Equus caballus CYB5R1 (cytochrome b5 reductase 1)

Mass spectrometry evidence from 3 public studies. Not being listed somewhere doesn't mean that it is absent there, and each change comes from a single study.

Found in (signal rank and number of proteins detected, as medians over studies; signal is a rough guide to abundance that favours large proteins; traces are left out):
- endometrium	no. 810 of 2000 (1 study)
- left ventricle	no. 1500 of 4500 (1 study)
- right ventricle	no. 1600 of 4600 (1 study)
- left atrium	no. 1600 of 4500 (1 study)
- right atrium	no. 1700 of 4800 (1 study)
- superficial digital flexor tendon	no. 2600 of 4600 (1 study)
- common digital extensor tendon	no. 2500 of 3800 (1 study)